Title: Human breast lobule and peri-lobular stroma proteome after 12 weeks of ulipristal acetate versus baseline

Ulipristal acetate is a selective progesterone receptor modulator that acts as an antagonist in breast tissue. Progesterone drives proliferation of breast epithelium, and blocking it is being tested as a way to prevent breast cancer in premenopausal women. Lobular epithelium and the surrounding stroma were laser-microdissected from fixed biopsies taken from the same women before treatment and after 12 weeks of oral ulipristal acetate, then analysed by label-free mass spectrometry.

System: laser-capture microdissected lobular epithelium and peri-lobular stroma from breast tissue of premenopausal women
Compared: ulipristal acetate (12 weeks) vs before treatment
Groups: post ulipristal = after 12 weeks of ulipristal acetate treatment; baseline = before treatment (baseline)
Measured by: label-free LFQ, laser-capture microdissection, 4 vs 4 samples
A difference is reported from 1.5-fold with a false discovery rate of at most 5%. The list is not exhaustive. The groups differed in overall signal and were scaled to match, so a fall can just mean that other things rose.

Of 770 proteins compared, 9 were higher and 36 lower in “post ulipristal” than in “baseline”.

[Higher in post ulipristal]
H1-0 (Histone H1.0) [P07305]; 2-fold, 4/4 agree, q=0.02
H1-10 (Histone H1.10) [Q92522]; 2-fold, 4/4 agree, q=0.03
H1-2 (Histone H1.2) [P16403]; 2-fold, 4/4 agree, q=0.03
LYZ (Lysozyme C) [P61626]; 2-fold, 2/2 agree, q=0.05
APOD (Apolipoprotein D) [P05090]; 2-fold, 4/4 agree, q=0.03
CHDH (Choline dehydrogenase, mitochondrial) [Q8NE62]; 1.8-fold, 4/4 agree, q=0.05
HP1BP3 (Heterochromatin protein 1-binding protein 3) [Q5SSJ5]; 1.7-fold, 4/4 agree, q=0.04
H2BC21/H2BC3/H2BC17/… (Histone H2B type 2-E) [Q16778]; 1.7-fold, 4/4 agree, q=0.02
H2BC14/H2BC15/H2BC9/… (Histone H2B type 1-M) [Q99879]; 1.6-fold, 4/4 agree, q=0.02

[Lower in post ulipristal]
FASN (Fatty acid synthase) [P49327]; 4.6-fold, 4/4 agree, q=0.0004
FGB (Fibrinogen beta chain) [P02675]; 3.2-fold, 4/4 agree, q=0.01
FGG (Fibrinogen gamma chain) [P02679]; 2.8-fold, 4/4 agree, q=0.01
FGA (Fibrinogen alpha chain) [P02671]; 2.8-fold, 4/4 agree, q=0.03
COL12A1 (Collagen alpha-1(XII) chain) [Q99715]; 2.7-fold, 3/3 agree, q=0.01
ITIH2 (Inter-alpha-trypsin inhibitor heavy chain H2) [P19823]; 2.7-fold, 4/4 agree, q=0.01
OLFML1 (Olfactomedin-like protein 1) [Q6UWY5]; 2.7-fold, 4/4 agree, q=0.01
COL21A1 (Collagen alpha-1(XXI) chain) [Q96P44]; 2.7-fold, 4/4 agree, q=0.02
OLFML3 (Olfactomedin-like protein 3) [Q9NRN5]; 2.6-fold, 4/4 agree, q=0.02
LAMB1 (Laminin subunit beta-1) [P07942]; 2.4-fold, 4/4 agree, q=0.03
NID2 (Nidogen-2) [Q14112]; 2.3-fold, 4/4 agree, q=0.05
FN1 (Fibronectin) [P02751]; 2.3-fold, 4/4 agree, q=0.01
AGRN (Agrin) [O00468]; 2.1-fold, 4/4 agree, q=0.04
LUM (Lumican) [P51884]; 2.1-fold, 4/4 agree, q=0.03
COL1A1 (Collagen alpha-1(I) chain) [P02452]; 2.1-fold, 4/4 agree, q=0.03
COL1A2 (Collagen alpha-2(I) chain) [P08123]; 2.1-fold, 4/4 agree, q=0.04
COL3A1 (Collagen alpha-1(III) chain) [P02461]; 2.1-fold, 4/4 agree, q=0.03
TGFBI (Transforming growth factor-beta-induced protein ig-h3) [Q15582]; 2.1-fold, 4/4 agree, q=0.01
COL6A2 (Collagen alpha-2(VI) chain) [P12110]; 2-fold, 4/4 agree, q=0.01
C3 (Complement C3) [P01024]; 2-fold, 4/4 agree, q=0.04
COL6A6 (Collagen alpha-6(VI) chain) [A6NMZ7]; 2-fold, 4/4 agree, q=0.03
COL14A1 (Collagen alpha-1(XIV) chain) [Q05707]; 2-fold, 4/4 agree, q=0.01
COL6A1 (Collagen alpha-1(VI) chain) [P12109]; 2-fold, 4/4 agree, q=0.02
CFH (Complement factor H) [P08603]; 2-fold, 4/4 agree, q=0.04
OGN (Mimecan) [P20774]; 2-fold, 4/4 agree, q=0.04
COL6A3 (Collagen alpha-3(VI) chain) [P12111]; 1.9-fold, 4/4 agree, q=0.02
COL7A1 (Collagen alpha-1(VII) chain) [Q02388]; 1.9-fold, 4/4 agree, q=0.03
COL5A2 (Collagen alpha-2(V) chain) [P05997]; 1.9-fold, 4/4 agree, q=0.03
COL5A1 (Collagen alpha-1(V) chain) [P20908]; 1.9-fold, 4/4 agree, q=0.01
ITGA6 (Integrin alpha-6) [P23229]; 1.7-fold, 4/4 agree, q=0.03
PABPC1 (Polyadenylate-binding protein 1) [P11940]; 1.7-fold, 4/4 agree, q=0.02
SHMT2 (Serine hydroxymethyltransferase, mitochondrial) [P34897]; 1.7-fold, 4/4 agree, q=0.03
PADI2 (Protein-arginine deiminase type-2) [Q9Y2J8]; 1.7-fold, 4/4 agree, q=0.05
SNRPN/SNRPB (Small nuclear ribonucleoprotein-associated protein N) [P63162]; 1.7-fold, 4/4 agree, q=0.05
EIF4A1 (Eukaryotic initiation factor 4A-I) [P60842]; 1.7-fold, 4/4 agree, q=0.03
HSPA8 (Heat shock cognate 71 kDa protein) [P11142]; 1.6-fold, 4/4 agree, q=0.03

The proteins lower after treatment are mostly extracellular matrix: collagens I, III, V, VI, XII and XIV, fibronectin, laminin β1, nidogen-2, agrin, lumican and mimecan. Linker histone H1 variants and H2B are higher. The dissected regions mix epithelium with stroma, so part of this pattern may come from a smaller share of matrix relative to cells in each sample. The fall in fibrinogen chains, complement C3 and factor H may also partly reflect less plasma in the tissue.